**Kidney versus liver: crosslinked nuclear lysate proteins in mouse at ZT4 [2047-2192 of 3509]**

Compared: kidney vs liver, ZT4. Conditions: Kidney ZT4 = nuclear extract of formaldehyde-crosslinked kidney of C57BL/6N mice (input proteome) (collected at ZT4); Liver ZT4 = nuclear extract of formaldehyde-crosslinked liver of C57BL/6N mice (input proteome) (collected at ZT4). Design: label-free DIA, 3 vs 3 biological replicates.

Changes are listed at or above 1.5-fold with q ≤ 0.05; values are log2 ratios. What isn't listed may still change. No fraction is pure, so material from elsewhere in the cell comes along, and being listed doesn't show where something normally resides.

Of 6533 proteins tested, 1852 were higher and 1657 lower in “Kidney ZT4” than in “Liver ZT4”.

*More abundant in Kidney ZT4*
Tudor-interacting repair regulator protein (Nudt16l1) [Q8VHN8]: +1.2, 3/3 agree, q=0.002
Glyoxalase domain-containing protein 4 (Glod4) [Q9CPV4]: +1.2, 3/3 agree, q=0.0001
ADP-ribosylation factor 2 (Arf2) [Q8BSL7]: +1.2, 3/3 agree, q=0.01
ATP synthase F(0) complex subunit g, mitochondrial (Atp5mg) [Q9CPQ8]: +1.2, 3/3 agree, q=9e-05
Endoplasmic reticulum resident protein 29 (Erp29) [P57759]: +1.2, 3/3 agree, q=0.0009
Mediator of RNA polymerase II transcription subunit 4 (Med4) [Q9CQA5]: +1.2, 3/3 agree, q=0.001
Fructosamine-3-kinase (Fn3k) [Q9ER35]: +1.2, 3/3 agree, q=0.0006
Isoform of A0A1Y7VJN6, Immunoglobulin heavy constant gamma 3 (Ighg3) [A0A075B5P5]: +1.2, 3/3 agree, q=0.01
Acid ceramidase (Asah1) [Q9WV54]: +1.2, 3/3 agree, q=0.004
Immunoglobulin kappa variable 6-23 (Igkv6-23) [A0A140T8N5]: +1.2, 3/3 agree, q=0.02
Rho GTPase-activating protein 6 (Arhgap6) [O54834]: +1.2, 3/3 agree, q=0.002
sn-1-specific diacylglycerol lipase ABHD11 (Abhd11) [Q8K4F5]: +1.2, 3/3 agree, q=0.0003
Erlin-2 (Erlin2) [Q8BFZ9]: +1.2, 3/3 agree, q=0.0001
Nucleoside diphosphate kinase B (Nme2) [Q01768]: +1.2, 3/3 agree, q=0.0005
Beta-arrestin-1 (Arrb1) [Q8BWG8]: +1.2, 3/3 agree, q=0.002
Alpha-endosulfine (Ensa) [P60840]: +1.2, 3/3 agree, q=0.006
Zinc-regulated GTPase metalloprotein activator 1 (Zng1) [Q8VEH6]: +1.2, 3/3 agree, q=0.01
Zinc finger protein 143 (Znf143) [O70230]: +1.2, 3/3 agree, q=0.003
Isoform of D4AFX7, DnaJ heat shock protein family (Hsp40) member C13 (Dnajc13) [G3X922]: +1.2, 3/3 agree, q=0.01
Cytoplasmic protein NCK2 (Nck2) [O55033]: +1.2, 3/3 agree, q=0.005
COMM domain-containing protein 5 (Commd5) [Q8R395]: +1.2, 3/3 agree, q=0.0003
E3 ubiquitin-protein ligase MYCBP2 (Mycbp2) [Q7TPH6]: +1.2, 3/3 agree, q=0.008
MRG/MORF4L-binding protein (Mrgbp) [Q9DAT2]: +1.2, 3/3 agree, q=0.01
Ankyrin-1 (Ank1) [Q02357]: +1.2, 3/3 agree, q=0.0003
Signal-induced proliferation-associated 1-like protein 3 (Sipa1l3) [G3X9J0]: +1.2, 3/3 agree, q=0.01
SWI/SNF-related matrix-associated actin-dependent regulator of chromatin subfamily D member 1 (Smarcd1) [Q61466]: +1.2, 3/3 agree, q=0.0009
Isoform of Q9JJG0, Transforming, acidic coiled-coil containing protein 2 (Tacc2) [A0A140LHH8]: +1.2, 3/3 agree, q=0.008
RNA 3'-terminal phosphate cyclase (RtcA) [Q9D7H3]: +1.2, 3/3 agree, q=0.004
Transcription factor ETV6 (Etv6) [P97360]: +1.2, 3/3 agree, q=0.0007
COMM domain-containing protein 10 (Commd10) [Q8JZY2]: +1.2, 3/3 agree, q=0.001
Prolyl 4-hydroxylase subunit alpha-1 (P4ha1) [Q60715]: +1.2, 3/3 agree, q=0.0004
Testis development-related protein (Tdrp) [Q8C5P7]: +1.2, 3/3 agree, q=0.004
Zinc finger FYVE domain-containing protein 16 (Zfyve16) [Q80U44]: +1.2, 3/3 agree, q=0.003
Moesin (Msn) [P26041]: +1.2, 3/3 agree, q=0.0003
Lysosomal acid lipase/cholesteryl ester hydrolase (Lipa) [Q9Z0M5]: +1.2, 3/3 agree, q=0.002
Pleckstrin homology domain-containing family A member 7 (Plekha7) [Q3UIL6]: +1.2, 3/3 agree, q=0.0004
Receptor-type tyrosine-protein phosphatase alpha (Ptpra) [P18052]: +1.2, 3/3 agree, q=0.006
Sorting nexin-30 (Snx30) [Q8CE50]: +1.2, 3/3 agree, q=0.02
Lipoma-preferred partner homolog (Lpp) [Q8BFW7]: +1.2, 3/3 agree, q=0.0001
Guanine nucleotide-binding protein G(I)/G(S)/G(T) subunit beta-1 (Gnb1) [P62874]: +1.2, 3/3 agree, q=0.001
Peroxisomal membrane protein 4 (Pxmp4) [Q9JJW0]: +1.2, 3/3 agree, q=0.0005
Golgi phosphoprotein 3 (Golph3) [Q9CRA5]: +1.2, 3/3 agree, q=0.005
DmX-like protein 1 (Dmxl1) [Q6PNC0]: +1.2, 3/3 agree, q=0.03
Pyridine nucleotide-disulfide oxidoreductase domain-containing protein 2 (Pyroxd2) [Q3U4I7]: +1.2, 3/3 agree, q=0.009
Oxaloacetate tautomerase Fahd2a, mitochondrial (Fahd2a) [Q3TC72]: +1.2, 3/3 agree, q=8e-05
Parkinson disease protein 7 homolog (Park7) [Q99LX0]: +1.2, 3/3 agree, q=0.001
Vacuolar protein sorting-associated protein 4A (Vps4a) [Q8VEJ9]: +1.2, 3/3 agree, q=0.0005
Protein farnesyltransferase/geranylgeranyltransferase type-1 subunit alpha (Fnta) [Q61239]: +1.2, 3/3 agree, q=0.0007
ADP-ribosylation factor GTPase-activating protein 3 (Arfgap3) [Q9D8S3]: +1.2, 3/3 agree, q=0.0005
Progranulin (Grn) [P28798]: +1.2, 3/3 agree, q=0.0002
LRAT domain containing 1 (Lratd2) [D3YXJ5]: +1.2, 3/3 agree, q=0.007
BLOC-1-related complex subunit 7 (Borcs7) [Q9CRC6]: +1.2, 3/3 agree, q=0.007
SH2 domain-containing adapter protein E (She) [Q8BSD5]: +1.2, 3/3 agree, q=0.003
Holocytochrome c-type synthase (Hccs) [P53702]: +1.2, 3/3 agree, q=0.004
NADH-ubiquinone oxidoreductase chain 4 (Mtnd4) [P03911]: +1.2, 3/3 agree, q=0.002
Methionine--tRNA ligase, mitochondrial (Mars2) [Q499X9]: +1.2, 2/2 agree, q=0.04
Glycogen synthase kinase-3 alpha (Gsk3a) [Q2NL51]: +1.2, 3/3 agree, q=0.002
14-3-3 protein beta/alpha (Ywhab) [Q9CQV8]: +1.2, 3/3 agree, q=0.0007
Serine/threonine-protein kinase Sgk2 (Sgk2) [Q9QZS5]: +1.2, 3/3 agree, q=0.002
Drebrin-like protein (Dbnl) [Q62418]: +1.2, 3/3 agree, q=0.0001
E3 ubiquitin-protein ligase ZNRF2 (Znrf2) [Q71FD5]: +1.2, 3/3 agree, q=0.0009
Myosin light chain kinase, smooth muscle (Mylk) [Q6PDN3]: +1.2, 3/3 agree, q=0.0004
Aftiphilin (Aftph) [Q80WT5]: +1.2, 3/3 agree, q=0.0004
NADH dehydrogenase [ubiquinone] 1 alpha subcomplex subunit 12 (Ndufa12) [Q7TMF3]: +1.2, 3/3 agree, q=0.001
Tropomodulin-3 (Tmod3) [Q9JHJ0]: +1.2, 3/3 agree, q=0.002
Rab11 family-interacting protein 5 (Rab11fip5) [Q8R361]: +1.1, 3/3 agree, q=0.0001
Tubulin-specific chaperone A (Tbca) [P48428]: +1.1, 3/3 agree, q=0.0005
F-box only protein 7 (Fbxo7) [Q3U7U3]: +1.1, 3/3 agree, q=0.0009
Anion exchange protein 2 (Slc4a2) [P13808]: +1.1, 3/3 agree, q=0.002
Protein Abitram (Abitram) [Q80ZQ9]: +1.1, 3/3 agree, q=0.04
NADH dehydrogenase [ubiquinone] 1 beta subcomplex subunit 3 (Ndufb3) [Q9CQZ6]: +1.1, 3/3 agree, q=0.001
NADH-cytochrome b5 reductase 1 (Cyb5r1) [Q9DB73]: +1.1, 3/3 agree, q=0.04
Serine hydrolase-like protein (Serhl) [Q9EPB5]: +1.1, 3/3 agree, q=0.0002

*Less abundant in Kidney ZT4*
Large ribosomal subunit protein uL18 (Rpl5) [P47962]: -1.1, 3/3 agree, q=0.006
DENN domain-containing protein 4C (Dennd4c) [A6H8H2]: -1.1, 3/3 agree, q=0.001
O-phosphoseryl-tRNA(Sec) selenium transferase (Sepsecs) [Q6P6M7]: -1.1, 3/3 agree, q=0.001
ATP-dependent DNA helicase Q5 (Recql5) [Q8VID5]: -1.1, 3/3 agree, q=0.002
Liprin-beta-2 (Ppfibp2) [O35711]: -1.1, 3/3 agree, q=0.0006
BRI3-binding protein (Bri3bp) [Q8BXV2]: -1.1, 3/3 agree, q=0.001
3-mercaptopyruvate sulfurtransferase (Mpst) [Q99J99]: -1.1, 3/3 agree, q=0.0002
Nuclear cap-binding protein subunit 3 (Ncbp3) [Q8BZR9]: -1.1, 3/3 agree, q=0.0007
Unconventional myosin-IXb (Myo9b) [Q9QY06]: -1.1, 3/3 agree, q=0.001
Proline-, glutamic acid- and leucine-rich protein 1 (Pelp1) [Q9DBD5]: -1.1, 3/3 agree, q=0.005
T-box transcription factor TBX3 (Tbx3) [P70324]: -1.1, 2/2 agree, q=0.02
Proteasome assembly chaperone 3 (Psmg3) [Q9CZH3]: -1.1, 2/2 agree, q=0.01
WD and tetratricopeptide repeats protein 1 (Wdtc1) [Q80ZK9]: -1.1, 3/3 agree, q=0.001
Probable U3 small nucleolar RNA-associated protein 11 (Utp11) [Q9CZJ1]: -1.1, 2/2 agree, q=0.01
Tyrosine-protein kinase BAZ1B (Baz1b) [Q9Z277]: -1.1, 3/3 agree, q=0.003
Isoform of Q9D1F9, Solute carrier family 37 (glucose-6-phosphate transporter), member 4 (Slc37a4) [A0A1L1SUI3]: -1.1, 2/2 agree, q=0.01
E3 ubiquitin-protein ligase AMFR (Amfr) [Q9R049]: -1.1, 3/3 agree, q=0.005
Coatomer subunit gamma-1 (Copg1) [Q9QZE5]: -1.1, 3/3 agree, q=0.003
Bile acid receptor (Nr1h4) [Q60641]: -1.1, 3/3 agree, q=0.02
Eukaryotic elongation factor 2 kinase (Eef2k) [O08796]: -1.1, 2/2 agree, q=0.01
Elongation factor 1-alpha 1 (Eef1a1) [P10126]: -1.1, 3/3 agree, q=0.0004
Mitochondrial import receptor subunit TOM70 (Tomm70) [Q9CZW5]: -1.1, 3/3 agree, q=0.0009
ATP-dependent DNA/RNA helicase DHX36 (Dhx36) [Q8VHK9]: -1.1, 3/3 agree, q=0.02
Nucleolar protein 6 (Nol6) [Q8R5K4]: -1.1, 3/3 agree, q=0.03
RRP12-like protein (Rrp12) [Q6P5B0]: -1.1, 2/2 agree, q=0.01
Zinc finger RNA-binding protein (Zfr) [O88532]: -1.1, 3/3 agree, q=0.002
Small ribosomal subunit protein uS4 (Rps9) [Q6ZWN5]: -1.1, 3/3 agree, q=0.006
Hydroxymethylglutaryl-CoA lyase, mitochondrial (Hmgcl) [P38060]: -1.1, 3/3 agree, q=0.0002
Peroxiredoxin-like 2C (Prxl2c) [Q9D1A0]: -1.1, 2/2 agree, q=0.04
SH3 domain-binding protein 2 (Sh3bp2) [Q06649]: -1.1, 3/3 agree, q=0.005
Protein diaphanous homolog 1 (Diaph1) [O08808]: -1.1, 3/3 agree, q=0.0004
Isoform of E9PX68, Solute carrier family 4 (anion exchanger), member 1, adaptor protein (Slc4a1ap) [E9Q585]: -1.1, 3/3 agree, q=0.005
Large ribosomal subunit protein uL6 (Rpl9) [P51410]: -1.1, 3/3 agree, q=0.001
cGMP-dependent 3',5'-cyclic phosphodiesterase (Pde2a) [Q922S4]: -1.1, 3/3 agree, q=0.03
Gamma-taxilin (Txlng) [Q8BHN1]: -1.1, 3/3 agree, q=0.002
Large ribosomal subunit protein uL1 (Rpl10a) [P53026]: -1.1, 3/3 agree, q=0.001
Thiosulfate sulfurtransferase/rhodanese-like domain-containing protein 3 (Tstd3) [Q9D0B5]: -1.1, 3/3 agree, q=0.002
Nesprin-1 (Syne1) [Q6ZWR6]: -1.1, 3/3 agree, q=0.004
Ran-binding protein 10 (Ranbp10) [Q6VN19]: -1.1, 3/3 agree, q=0.001
Major urinary protein 2 (Mup2) [P11589]: -1.1, 3/3 agree, q=0.0006
28S rRNA (uridine-N(3))-methyltransferase (Spout1) [Q3UHX9]: -1.1, 3/3 agree, q=0.006
Ubiquitin-associated and SH3 domain-containing protein A (Ubash3a) [Q3V3E1]: -1.1, 3/3 agree, q=0.01
Zinc finger CCCH domain-containing protein 11A (Zc3h11a) [Q6NZF1]: -1.1, 3/3 agree, q=0.0008
Eukaryotic translation initiation factor 5B (Eif5b) [Q05D44]: -1.1, 3/3 agree, q=0.0003
Poly(A) RNA polymerase, mitochondrial (Mtpap) [Q9D0D3]: -1.1, 3/3 agree, q=0.009
Eukaryotic translation initiation factor 2A (Eif2a) [Q8BJW6]: -1.1, 3/3 agree, q=0.0004
Carnosine N-methyltransferase (Carnmt1) [Q80UY1]: -1.1, 3/3 agree, q=0.002
Tudor domain-containing protein 7 (Tdrd7) [Q8K1H1]: -1.1, 3/3 agree, q=0.001
CCAAT/enhancer-binding protein zeta (Cebpz) [P53569]: -1.1, 3/3 agree, q=0.02
Large ribosomal subunit protein eL21 (Rpl21) [O09167]: -1.1, 3/3 agree, q=0.003
U5 small nuclear ribonucleoprotein 200 kDa helicase (Snrnp200) [Q6P4T2]: -1.1, 3/3 agree, q=0.006
Ras and Rab interactor 3 (Rin3) [P59729]: -1.1, 3/3 agree, q=0.004
DnaJ homolog subfamily C member 11 (Dnajc11) [Q5U458]: -1.1, 3/3 agree, q=0.004
U4/U6 small nuclear ribonucleoprotein Prp31 (Prpf31) [Q8CCF0]: -1.1, 3/3 agree, q=0.002
Coiled-coil-helix-coiled-coil-helix domain-containing protein 2 (Chchd2) [Q9D1L0]: -1.1, 3/3 agree, q=0.007
Complement C1s-1 subcomponent (C1s1) [Q8CG14]: -1.1, 3/3 agree, q=0.03
Protein-glucosylgalactosylhydroxylysine glucosidase (Pgghg) [Q8BP56]: -1.1, 3/3 agree, q=0.002
116 kDa U5 small nuclear ribonucleoprotein component (Eftud2) [O08810]: -1.1, 3/3 agree, q=0.002
Small COPII coat GTPase SAR1B (Sar1b) [Q9CQC9]: -1.1, 3/3 agree, q=0.0005
Polypyrimidine tract-binding protein 3 (Ptbp3) [Q8BHD7]: -1.1, 3/3 agree, q=0.0002
T-complex protein 1 subunit theta (Cct8) [P42932]: -1.1, 3/3 agree, q=0.003
Tyrosine-protein kinase ZAP-70 (Zap70) [P43404]: -1.1, 2/2 agree, q=0.02
TRAF-type zinc finger domain-containing protein 1 (Trafd1) [Q3UDK1]: -1.1, 3/3 agree, q=0.007
ADP-ribose glycohydrolase MACROD1 (Macrod1) [Q922B1]: -1.1, 3/3 agree, q=0.0008
WD repeat-containing protein 46 (Wdr46) [Q9Z0H1]: -1.1, 2/2 agree, q=0.01
Tenascin (Tnc) [Q80YX1]: -1.1, 3/3 agree, q=0.004
N-acetyltransferase family 8 member 2 (Nat8f2) [Q8CHQ9]: -1.1, 3/3 agree, q=0.003
Retinoblastoma-binding protein 5 (Rbbp5) [Q8BX09]: -1.1, 2/2 agree, q=0.007
Sorbitol dehydrogenase (Sord) [Q64442]: -1.1, 3/3 agree, q=0.0003
Double-stranded RNA-binding protein Staufen homolog 1 (Stau1) [Q9Z108]: -1.0, 3/3 agree, q=0.0007
Calcium load-activated calcium channel (Tmco1) [Q921L3]: -1.0, 3/3 agree, q=0.003
La ribonucleoprotein 1B (Larp1b) [F6U5V1]: -1.0, 3/3 agree, q=0.001
Protein TASOR (Tasor) [Q69ZR9]: -1.0, 3/3 agree, q=0.002